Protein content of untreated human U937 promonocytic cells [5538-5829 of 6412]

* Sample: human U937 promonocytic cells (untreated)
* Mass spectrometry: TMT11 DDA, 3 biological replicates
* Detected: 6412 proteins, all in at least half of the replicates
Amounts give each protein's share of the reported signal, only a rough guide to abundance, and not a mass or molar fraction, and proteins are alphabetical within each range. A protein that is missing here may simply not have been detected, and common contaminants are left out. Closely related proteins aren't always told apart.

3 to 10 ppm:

* ACP3
* ADCY1
* ALKBH1
* AMD1
* APOBEC3G
* ARL13B
* ARRDC1
* ASPM
* BCL7C
* BLTP2
* C1orf198
* C2CD2L
* C2orf69
* CANT1
* CASP10
* CCDC88C
* CCPG1
* CD55
* CEP120
* CEP192
* CEP57
* CIZ1
* COX11
* CPQ
* CPTP
* CYP3A4
* DAB2
* DCAF15
* DENND6A
* DERL1
* DIP2A
* DNAJC30
* DOT1L
* DPY19L1
* DTL
* DVL3
* ECT2
* EDRF1
* EGLN1
* ELP5
* ENDOG
* EPPK1
* EXOG
* FHL1
* FUT4
* GATAD1
* GIGYF1
* GORASP1
* GRK6
* GTPBP2
* HDAC10
* HEMK2
* IL4I1
* ING3
* IREB2
* ISG20L2
* ITGB3BP
* ITPKB
* ITPR3
* KIFAP3
* KLHL7
* LDB1
* LGALS12
* LIN54
* LPIN1
* LYRM4
* MAP2K6
* MARF1
* MBD1
* MBD4
* MED19
* MICAL3
* MIER1
* MPHOSPH9
* MROH1
* MRPL23
* MRPS33
* MTMR3
* MVB12A
* MYH8
* NDOR1
* NECAP1
* NET1
* NTAQ1
* OTUD5
* PALLD
* PARP16
* PARP4
* PEAK1
* PEX13
* PGPEP1
* PHYH
* POP5
* POTEI
* PRMT6
* PRMT9
* PYHIN1
* RAD51C
* RASSF4
* RDH10
* REPIN1
* RGS22
* RIGI
* RIPK2
* RPL22L1
* SAC3D1
* SEPTIN3
* SERINC1
* SHFL
* SLC38A1
* SLC43A1
* SMCR8
* SNX15
* SPICE1
* SPRY2
* SPRYD3
* STAP1
* STIM2
* TBC1D20
* TBC1D22A
* TCF12
* TENT4B
* TGS1
* TLE4
* TLE5
* TNN
* TREX1
* TRIM32
* TSC1
* TSR3
* TUBA8
* TUBB8B
* UCK1
* ULK3
* VAMP3
* VMA22
* WRN
* WWC3
* WWP1
* XRCC3
* YIF1B
* YJU2B
* ZFAND5
* ZNF48
* ZNHIT3

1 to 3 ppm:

* ABCB8
* ABL1
* ACACB
* ADAP1
* AFF4
* AGL
* AGO1
* AK5
* AK9
* ALDH1A2
* ALDH3B1
* ANKRD10
* ANKRD46
* AP4S1
* APBB2
* APEX2
* ARAP3
* ATG2A
* BEND3
* BIN3
* BNIP2
* BRMS1L
* CAMSAP1
* CASTOR2
* CCNDBP1
* CDK11A
* CEBPG
* CEP135
* CHCHD7
* CMPK2
* CTTNBP2
* DCUN1D3
* DDO
* DDX11
* DNAH2
* DUSP11
* ECE1
* EDEM1
* EFR3A
* EIF1B
* ELF2
* EMSY
* EPG5
* EXD2
* FBRS
* FBXL20
* FBXW9
* FCN1
* FIGNL1
* FOXP4
* FSAF1
* FXN
* GNG12
* GTF3C6
* HENMT1
* HMGXB4
* INTS6
* KCTD9
* KDM8
* KMT2B
* KMT2C
* LAPTM5
* LETMD1
* LMCD1
* LPCAT4
* LRRC14
* MAZ
* MBNL3
* MCM10
* MPDU1
* MRFAP1
* MRGBP
* MRTFB
* MTFR1L
* MTMR10
* MTURN
* MUTYH
* MYSM1
* NBDY
* NME7
* NOCT
* NRDE2
* OPLAH
* ORC1
* PAN3
* PARP12
* PCBD2
* PER3
* PFKFB3
* PFKFB4
* PHLPP1
* PKMYT1
* POLR3K
* POM121C
* POMP
* PTDSS2
* RAB31
* RAB33B
* RASSF5
* RECK
* RECQL4
* RFFL
* RIPOR1
* RNF41
* RPP25L
* RRP36
* SDHAF2
* SDR39U1
* SEPSECS
* SH3PXD2B
* SHTN1
* SLC30A6
* SLC38A9
* SLC44A1
* SLC67A1
* SMG6
* SNRNP35
* SP140L
* SPHK1
* SRF
* STK11
* STX16
* SUPT20H
* SURF1
* SUV39H2
* SYNE1
* TARS3
* TLR2
* TMEM106B
* TMEM115
* TMEM131
* TMEM63A
* TNIP1
* TRIM11
* TUT7
* UBR3
* UNG
* VPS13D
* WDR24
* WDR45B
* WRAP73
* ZBED1
* ZC3H11B
* ZFAND1
* ZNF184
* ZNHIT6
* ZYG11B